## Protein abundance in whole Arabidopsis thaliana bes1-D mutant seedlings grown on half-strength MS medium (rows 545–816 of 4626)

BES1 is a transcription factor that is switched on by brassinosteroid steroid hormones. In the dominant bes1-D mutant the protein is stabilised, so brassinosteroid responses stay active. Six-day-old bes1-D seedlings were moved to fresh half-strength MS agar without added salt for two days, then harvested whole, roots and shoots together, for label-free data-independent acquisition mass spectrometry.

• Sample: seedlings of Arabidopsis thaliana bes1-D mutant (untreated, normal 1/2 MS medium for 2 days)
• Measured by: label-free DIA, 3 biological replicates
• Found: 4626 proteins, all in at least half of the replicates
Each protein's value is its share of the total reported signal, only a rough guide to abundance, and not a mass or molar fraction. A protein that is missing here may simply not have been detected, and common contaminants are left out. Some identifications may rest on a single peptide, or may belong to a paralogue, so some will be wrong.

545. AT5G13420.1; 180 ppm
546. Aquaporin TIP1-2 (TIP1-2); 180 ppm
547. Thylakoid lumenal 17.4 kDa protein, chloroplastic (TL17); 180 ppm
548. Glutathione S-transferase DHAR2 (DHAR2); 180 ppm
549. Proline--tRNA ligase, cytoplasmic (At3g62120); 180 ppm
550. 3-hydroxyacyl-[acyl-carrier-protein] dehydratase (At2g22230); 180 ppm
551. Cysteine synthase, chloroplastic/chromoplastic (OASB); 180 ppm
552. Proteasome subunit alpha type-6-A (PAA1); 180 ppm
553. PsbP domain-containing protein 6, chloroplastic (PPD6); 180 ppm
554. GDSL esterase/lipase At1g29670 (At1g29670); 180 ppm
555. Magnesium-chelatase subunit ChlH, chloroplastic (CHLH); 180 ppm
556. Glutamate decarboxylase 2 (GAD2); 180 ppm
557. Phospho-2-dehydro-3-deoxyheptonate aldolase 2, chloroplastic (DHS2); 180 ppm
558. Chaperonin CPN60, mitochondrial (CPN60); 180 ppm
559. Bifunctional dTDP-4-dehydrorhamnose 3,5-epimerase/dTDP-4-dehydrorhamnose reductase (NRS/ER); 180 ppm
560. Dihydrolipoyllysine-residue succinyltransferase component of 2-oxoglutarate dehydrogenase complex 1, mitochondrial (At5g55070); 180 ppm
561. 26S proteasome regulatory subunit 6B homolog (RPT3); 180 ppm
562. AT1G03230.1; 180 ppm
563. Mitochondrial outer membrane protein porin 2 (VDAC2); 180 ppm
564. Alpha-glucan water dikinase 1, chloroplastic (GWD1); 170 ppm
565. 14-3-3-like protein GF14 mu (GRF9); 170 ppm
566. Heat shock 70 kDa protein 10, mitochondrial (HSP70-10); 170 ppm
567. Phenylalanine--tRNA ligase, chloroplastic/mitochondrial (At3g58140); 170 ppm
568. Importin subunit alpha-2 (IMPA2); 170 ppm
569. Proliferating cellular nuclear antigen 1 (PCNA); 170 ppm
570. Probable NADH dehydrogenase [ubiquinone] 1 alpha subcomplex subunit 5, mitochondrial (At5g52840); 170 ppm
571. Dihydrolipoyllysine-residue acetyltransferase component 5 of pyruvate dehydrogenase complex, chloroplastic (EMB3003); 170 ppm
572. Peroxidase 22 (PER22); 170 ppm
573. Protein BTR1 (BTR1); 170 ppm
574. Probable fructokinase-6, chloroplastic (At1g66430); 170 ppm
575. Aldehyde dehydrogenase family 2 member C4 (ALDH2C4); 170 ppm
576. PH, RCC1 and FYVE domains-containing protein 1 (PRAF1); 170 ppm
577. Glycine--tRNA ligase, mitochondrial 1 (At1g29880); 170 ppm
578. Temperature-induced lipocalin-1 (TIL); 170 ppm
579. Large ribosomal subunit protein eL33y (RPL35AC); 170 ppm
580. GDSL esterase/lipase At1g29660 (At1g29660); 170 ppm
581. Early nodulin-like protein 2 (ENODL2); 170 ppm
582. Presequence protease 1, chloroplastic/mitochondrial (PREP1); 170 ppm
583. Stress-response A/B barrel domain-containing protein HS1 (HS1); 170 ppm
584. Dimethylallyl, adenosine tRNA methylthiotransferase (At1g62780); 170 ppm
585. Peptidase A1 domain-containing protein (At5g07030); 170 ppm
586. Uroporphyrinogen decarboxylase 2, chloroplastic (HEME2); 160 ppm
587. Non-specific lipid transfer protein GPI-anchored 1 (LTPG1); 160 ppm
588. Small ribosomal subunit protein uS3c (rps3); 160 ppm
589. Cell division protein FtsZ homolog 2-2, chloroplastic (FTSZ2-2); 160 ppm
590. Ankyrin repeat domain-containing protein 2B (AKR2B); 160 ppm
591. Pectin acetylesterase 7 (PAE7); 160 ppm
592. Patellin-2 (PATL2); 160 ppm
593. Large ribosomal subunit protein eL34z (RPL34A); 160 ppm
594. NADH dehydrogenase [ubiquinone] 1 alpha subcomplex subunit 9, mitochondrial (At2g20360); 160 ppm
595. Basic transcription factor 3 (BTF3); 160 ppm
596. Sorbitol dehydrogenase (SDH); 160 ppm
597. AT5G11170.1; 160 ppm
598. Bifunctional 3-dehydroquinate dehydratase/shikimate dehydrogenase, chloroplastic (EMB3004); 160 ppm
599. Large ribosomal subunit protein uL2cz/uL2cy (rpl2-A); 160 ppm
600. AT1G70770.1; 160 ppm
601. Jacalin-related lectin 22 (JAL22); 160 ppm
602. Copper transport protein CCH (CCH); 160 ppm
603. Rubisco accumulation factor 1.1, chloroplastic (RAF1.1); 160 ppm
604. Alpha-glucan phosphorylase 1 (PHS1); 160 ppm
605. Large ribosomal subunit protein eL32y (RPL32B); 160 ppm
606. 26S proteasome regulatory subunit 8 homolog B (RPT6B); 160 ppm
607. ATP-dependent Clp protease proteolytic subunit 6, chloroplastic (CLPP6); 160 ppm
608. Protein POST-ILLUMINATION CHLOROPHYLL FLUORESCENCE INCREASE, chloroplastic (PIFI); 160 ppm
609. Glutamate synthase 1 [NADH], chloroplastic (GLT1); 160 ppm
610. Probable phospholipid hydroperoxide glutathione peroxidase 6, mitochondrial (GPX6); 150 ppm
611. Ribonuclease TUDOR 2 (TSN2); 150 ppm
612. Thioredoxin F1, chloroplastic (At3g02730); 150 ppm
613. Large ribosomal subunit protein uL24z (RPL26A); 150 ppm
614. Small ribosomal subunit protein uS7z (RPS5A); 150 ppm
615. Fasciclin-like arabinogalactan protein 1 (FLA1); 150 ppm
616. Cytochrome b-c1 complex subunit Rieske-1, mitochondrial (UCR1-1); 150 ppm
617. Small ribosomal subunit protein uS8c (rps8); 150 ppm
618. Glucose-6-phosphate isomerase, cytosolic (PGIC); 150 ppm
619. Ferritin-3, chloroplastic (FER3); 150 ppm
620. Probable fructokinase-1 (At2g31390); 150 ppm
621. Lysine--tRNA ligase, cytoplasmic (At3g11710); 150 ppm
622. Cytochrome c oxidase subunit 2 (COX2); 150 ppm
623. Homoserine kinase, putative / HSK (At4g35295); 150 ppm
624. Aminopeptidase M1 (APM1); 150 ppm
625. Asparagine--tRNA ligase, cytoplasmic 1 (SYNC1); 150 ppm
626. Branched-chain-amino-acid aminotransferase 3, chloroplastic (BCAT3); 150 ppm
627. Phragmoplastin interacting protein 1 (PHIP1); 150 ppm
628. ATP-citrate synthase beta chain protein 1 (ACLB-1); 150 ppm
629. Proteasome subunit alpha type-7-A (PAD1); 150 ppm
630. AT5G19770.1; 150 ppm
631. Xyloglucan endotransglucosylase/hydrolase protein 4 (XTH4); 140 ppm
632. Zeaxanthin epoxidase, chloroplastic (ZEP); 140 ppm
633. 26S proteasome non-ATPase regulatory subunit 14 homolog (RPN11); 140 ppm
634. Probable aldo-keto reductase 4 (At1g60710); 140 ppm
635. Protoporphyrinogen oxidase 1, chloroplastic (PPOX1); 140 ppm
636. PsbP-like protein 1, chloroplastic (PPL1); 140 ppm
637. Eukaryotic translation initiation factor 3 subunit A (TIF3A1); 140 ppm
638. Probable calcium-binding protein CML13 (CML13); 140 ppm
639. Jacalin-related lectin 33 (JAL33); 140 ppm
640. T-complex protein 1 subunit beta (CCT2); 140 ppm
641. Tubulin alpha-2/alpha-4 chain (At1g04820); 140 ppm
642. Cinnamyl alcohol dehydrogenase 4 (CAD4); 140 ppm
643. T-complex protein 1 subunit theta (CCT8); 140 ppm
644. Peroxidase 71 (PER71); 140 ppm
645. T-complex protein 1 subunit gamma (CCT3); 140 ppm
646. Delta-1-pyrroline-5-carboxylate dehydrogenase 12A1, mitochondrial (ALDH12A1); 140 ppm
647. Eukaryotic translation initiation factor 3 subunit I (TIF3I1); 140 ppm
648. Succinate--CoA ligase [ADP-forming] subunit beta, mitochondrial (At2g20420); 140 ppm
649. ATP-dependent zinc metalloprotease FTSH 2, chloroplastic (FTSH2); 140 ppm
650. Expressed protein (At2g44640); 140 ppm
651. Probable plastid-lipid-associated protein 4, chloroplastic (PAP4); 140 ppm
652. Patellin-1 (PATL1); 140 ppm
653. Signal recognition particle subunit SRP54, chloroplastic (FFC); 140 ppm
654. Proteasome subunit beta type-2-B (PBD2); 140 ppm
655. Acetyl-CoA acetyltransferase 2 (ACCT2); 140 ppm
656. Nitrilase 3 (NIT3); 140 ppm
657. Small ribosomal subunit protein eS27z (RPS27A); 140 ppm
658. Fasciclin-like arabinogalactan protein 8 (FLA8); 130 ppm
659. Protein TIC 55, chloroplastic (TIC55); 130 ppm
660. Probable glutamyl endopeptidase, chloroplastic (GEP); 130 ppm
661. Uridine 5'-monophosphate synthase (PYRE-F); 130 ppm
662. Large ribosomal subunit protein bL31c (RPL31); 130 ppm
663. Dicarboxylate transporter 1, chloroplastic (DIT1); 130 ppm
664. Probable plastid-lipid-associated protein 13, chloroplastic (PAP13); 130 ppm
665. At2g27680/F15K20.22 (At2g27680); 130 ppm
666. RNA-binding (RRM/RBD/RNP motifs) family protein (At1g01080); 130 ppm
667. Ras-related protein RABG3f (RABG3F); 130 ppm
668. Divinyl chlorophyllide a 8-vinyl-reductase, chloroplastic (DVR); 130 ppm
669. Proteasome subunit beta type-4 (PBG1); 130 ppm
670. Threonine--tRNA ligase, mitochondrial 1 (THRRS); 130 ppm
671. Pectinesterase, putative (At1g76160); 130 ppm
672. Large ribosomal subunit protein uL30x (RPL7C); 130 ppm
673. Small ribosomal subunit protein eS17z (RPS17A); 130 ppm
674. Pyruvate dehydrogenase E1 component subunit alpha-3, chloroplastic (PDH-E1 ALPHA); 130 ppm
675. Beta-D-xylosidase 4 (BXL4); 130 ppm
676. Probable plastid-lipid-associated protein 2, chloroplastic (PAP2); 130 ppm
677. Dolichyl-diphosphooligosaccharide--protein glycosyltransferase subunit 2 (RPN2); 130 ppm
678. NAD(P)H dehydrogenase (quinone) FQR1 (FQR1); 130 ppm
679. Trifunctional UDP-glucose 4,6-dehydratase/UDP-4-keto-6-deoxy-D-glucose 3,5-epimerase/UDP-4-keto-L-rhamnose-reductase RHM1 (RHM1); 130 ppm
680. UDP-sulfoquinovose synthase, chloroplastic (SQD1); 130 ppm
681. Glutathione reductase, cytosolic (At3g24170); 130 ppm
682. (thale cress) hypothetical protein (At1g52510); 130 ppm
683. Small ribosomal subunit protein uS11y (RPS14B); 130 ppm
684. T-complex protein 1 subunit eta (CCT7); 130 ppm
685. Asparagine synthetase [glutamine-hydrolyzing] 2 (ASN2); 130 ppm
686. Gamma carbonic anhydrase-like 2, mitochondrial (GAMMACAL2); 130 ppm
687. Probable steroid-binding protein 3 (MP3); 130 ppm
688. Phragmoplastin DRP1A (DRP1A); 130 ppm
689. ABC transporter G family member 36 (ABCG36); 130 ppm
690. Protein PAM68, chloroplastic (PAM68); 130 ppm
691. 26S proteasome non-ATPase regulatory subunit 8 homolog A (RPN12A); 130 ppm
692. ARM repeat superfamily protein (At5g36230); 130 ppm
693. Eukaryotic translation initiation factor 3 subunit like protein (At3g11400); 130 ppm
694. Cytochrome c-1 (CYTC-1); 130 ppm
695. Guanosine nucleotide diphosphate dissociation inhibitor 1 (GDI1); 130 ppm
696. Glucose-6-phosphate isomerase 1, chloroplastic (PGI1); 130 ppm
697. 26S proteasome non-ATPase regulatory subunit 2 homolog A (RPN1A); 120 ppm
698. Jacalin-related lectin 11 (JAL11); 120 ppm
699. Transmembrane 9 superfamily member 8 (TMN8); 120 ppm
700. ATP-citrate synthase alpha chain protein 1 (ACLA-1); 120 ppm
701. Non-specific lipid-transfer protein 5 (LTP5); 120 ppm
702. Diaminopimelate epimerase, chloroplastic (DAPF); 120 ppm
703. Phosphoenolpyruvate/phosphate translocator 1, chloroplastic (PPT1); 120 ppm
704. Histidinol dehydrogenase, chloroplastic (HISN8); 120 ppm
705. Diaminopimelate decarboxylase 2, chloroplastic (LYSA2); 120 ppm
706. Small ribosomal subunit protein bS18c (rps18); 120 ppm
707. 26S proteasome regulatory subunit 7 homolog A (RPT1A); 120 ppm
708. Rubisco accumulation factor 1.2, chloroplastic (RAF1.2); 120 ppm
709. Alanine--tRNA ligase (ALATS); 120 ppm
710. 3-ketoacyl-CoA thiolase 5, peroxisomal (KAT5); 120 ppm
711. Putative elongation factor TypA-like SVR3, chloroplastic (SVR3); 120 ppm
712. At2g10940/F15K19.1 (At2g10940); 120 ppm
713. Nitrate reductase [NADH] 2 (NIA2); 120 ppm
714. Probable glutamate dehydrogenase 3 (GSH3); 120 ppm
715. Coatomer subunit alpha-2 (At2g21390); 120 ppm
716. Cyclase-associated protein 1 (CAP1); 120 ppm
717. Polyadenylate-binding protein RBP45C (RBP45C); 120 ppm
718. Glutathione synthetase, chloroplastic (GSH2); 120 ppm
719. UDP-D-apiose/UDP-D-xylose synthase 2 (AXS2); 120 ppm
720. Pyrophosphate-energized vacuolar membrane proton pump 1 (AVP1); 120 ppm
721. Fasciclin-like arabinogalactan protein 7 (FLA7); 120 ppm
722. Sulfite oxidase (SOX); 120 ppm
723. 26S proteasome non-ATPase regulatory subunit 11 homolog (RPN6); 120 ppm
724. Aquaporin PIP1-2 (PIP1-2); 120 ppm
725. Thylakoid lumenal 15 kDa protein 1, chloroplastic (At2g44920); 120 ppm
726. V-type proton ATPase subunit C (VHA-C); 120 ppm
727. Glucan endo-1,3-beta-glucosidase 10 (At5g42100); 120 ppm
728. Probable plastid-lipid-associated protein 1, chloroplastic (PAP1); 120 ppm
729. phosphoglucomutase (alpha-D-glucose-1,6-bisphosphate-dependent) (At1g70820); 120 ppm
730. Tubulin beta-8 chain (TUBB8); 120 ppm
731. Protein TIC 62, chloroplastic (TIC62); 120 ppm
732. T-complex protein 1 subunit epsilon (CCT5); 120 ppm
733. Large ribosomal subunit protein uL23cz/uL23cy (rpl23-A); 120 ppm
734. PsbP domain-containing protein 5, chloroplastic (PPD5); 110 ppm
735. AT3G52500.1; 110 ppm
736. Annexin D2 (ANN2); 110 ppm
737. Cold shock protein 2 (CSP2); 110 ppm
738. Probable calcium-binding protein CML14 (CML14); 110 ppm
739. Uncharacterized protein At5g48480 (At5g48480); 110 ppm
740. Major latex protein-like (At3g26460); 110 ppm
741. Cytochrome P450 83A1 (CYP83A1); 110 ppm
742. Pentatricopeptide repeat-containing protein At3g04760, chloroplastic (At3g04760); 110 ppm, detected in 2 of 3
743. Methylesterase 3 (MES3); 110 ppm
744. Peroxidase 45 (PER45); 110 ppm
745. Acetylglutamate kinase, chloroplastic (NAGK); 110 ppm
746. Probable plastid-lipid-associated protein 12, chloroplastic (PAP12); 110 ppm
747. Protein RETICULATA-RELATED 4, chloroplastic (RER4); 110 ppm
748. 2-oxoglutarate dehydrogenase, E1 subunit-like protein (At3g55410); 110 ppm
749. Uncharacterized protein At5g14260 (At5g14260); 110 ppm
750. transaldolase (At1g12230); 110 ppm
751. Small ribosomal subunit protein uS7cz/uS7cy (rps7-A); 110 ppm
752. Phospholipid hydroperoxide glutathione peroxidase 1, chloroplastic (GPX1); 110 ppm
753. Protein IN CHLOROPLAST ATPASE BIOGENESIS, chloroplastic (PAB); 110 ppm
754. Acyl-CoA-binding domain-containing protein 6 (ACBP6); 110 ppm
755. Thiosulfate/3-mercaptopyruvate sulfurtransferase 1, mitochondrial (STR1); 110 ppm
756. Aspartate aminotransferase 3, chloroplastic (ASP3); 110 ppm
757. Large ribosomal subunit protein bL9c (RPL9); 110 ppm
758. Pectinesterase/pectinesterase inhibitor 18 (PME18); 110 ppm
759. Ornithine transcarbamylase, chloroplastic (OTC); 110 ppm
760. Thylakoid lumenal 19 kDa protein, chloroplastic (At3g63540); 110 ppm
761. Alanine--tRNA ligase, chloroplastic/mitochondrial (EMB86); 110 ppm
762. CBBY-like protein (CBBY); 110 ppm
763. Spermidine synthase 2 (SPDSYN2); 110 ppm
764. ERBB-3 BINDING PROTEIN 1 (EBP1); 110 ppm
765. Lectin-like protein LEC (LEC); 110 ppm
766. Probable UMP-CMP kinase 1 (UMK1); 110 ppm
767. Protein TIC 22, chloroplastic (TIC22); 110 ppm
768. Chaperone protein ClpB3, chloroplastic (CLPB3); 110 ppm
769. NAD-dependent malic enzyme 2, mitochondrial (NAD-ME2); 110 ppm
770. Glutathione reductase, chloroplastic (EMB2360); 110 ppm
771. Peptide deformylase 1B, chloroplastic/mitochondrial (PDF1B); 110 ppm
772. Apoptosis inhibitory protein 5 (API5) (At2g34040); 110 ppm
773. Serine--tRNA ligase, cytoplasmic (At5g27470); 110 ppm
774. Probable inactive shikimate kinase like 1, chloroplastic (SKL1); 110 ppm
775. Aminoaldehyde dehydrogenase ALDH10A8, chloroplastic (ALDH10A8); 110 ppm
776. AIG2-like protein B (AIG2LB); 110 ppm
777. Serine hydroxymethyltransferase 3, chloroplastic (SHM3); 110 ppm
778. 14-3-3-like protein G-BOX factor 14 kappa (GRF8); 110 ppm
779. T-complex protein 1 subunit alpha (CCT1); 110 ppm
780. Exosome complex component RRP41 homolog (RRP41); 110 ppm
781. 26S proteasome non-ATPase regulatory subunit 4 homolog (RPN10); 110 ppm
782. Phospho-2-dehydro-3-deoxyheptonate aldolase 1, chloroplastic (DHS1); 100 ppm
783. Large ribosomal subunit protein eL13z (RPL13B); 100 ppm
784. Large ribosomal subunit protein uL13x (RPL13AC); 100 ppm
785. Cytochrome b-c1 complex subunit 7-1, mitochondrial (QCR7-1); 100 ppm
786. UDP-glucuronic acid decarboxylase 3 (UXS3); 100 ppm
787. Uncharacterized oxidoreductase At1g06690, chloroplastic (At1g06690); 100 ppm
788. Amidase 1 (AMI1); 100 ppm
789. Multiple organellar RNA editing factor 8, chloroplastic/mitochondrial (MORF8); 100 ppm
790. Red chlorophyll catabolite reductase, chloroplastic (RCCR); 100 ppm
791. Universal stress protein PHOS34 (PHOS34); 100 ppm
792. Protein MAINTENANCE OF PSII UNDER HIGH LIGHT 1 (MPH1); 100 ppm
793. Dehydrin HIRD11 (HIRD11); 100 ppm
794. Tubulin beta-9 chain (TUBB9); 100 ppm
795. Fructose-bisphosphate aldolase 5, cytosolic (FBA5); 100 ppm
796. 14-3-3-like protein GF14 nu (GRF7); 100 ppm
797. AT3G61820.1; 100 ppm
798. 2-hydroxyacyl-CoA lyase (HACL); 100 ppm
799. Delta(24)-sterol reductase (DIM); 100 ppm
800. GMP synthase [glutamine-hydrolyzing] (At1g63660); 100 ppm
801. Dehydrin COR47 (COR47); 100 ppm
802. PGR5-like protein 1A, chloroplastic (PGRL1A); 100 ppm
803. Nucleosome assembly protein 1;3 (NAP1;3); 100 ppm
804. Probable glutathione peroxidase 2 (GPX2); 100 ppm
805. Eukaryotic translation initiation factor 3 subunit B (TIF3B1); 100 ppm
806. AT1G74910.1; 100 ppm
807. Dirigent protein 20 (DIR20); 100 ppm
808. Delta-1-pyrroline-5-carboxylate synthase A (P5CSA); 100 ppm
809. Bifunctional monothiol glutaredoxin-S16, chloroplastic (GRXS16); 100 ppm
810. Thylakoid lumenal 17.9 kDa protein, chloroplastic (At4g24930); 100 ppm
811. NADH dehydrogenase [ubiquinone] 1 alpha subcomplex subunit 6 (At3g12260); 100 ppm
812. Proteasome subunit alpha type-5-B (PAE2); 100 ppm
813. Phosphoenolpyruvate carboxykinase (ATP) 1 (PCK1); 100 ppm
814. Adenine nucleotide alpha hydrolases-like superfamily protein (At2g47710); 99 ppm
815. Phosphoglucan, water dikinase, chloroplastic (GWD3); 99 ppm
816. Cell division protein FtsZ homolog 2-1, chloroplastic (FTSZ2-1); 99 ppm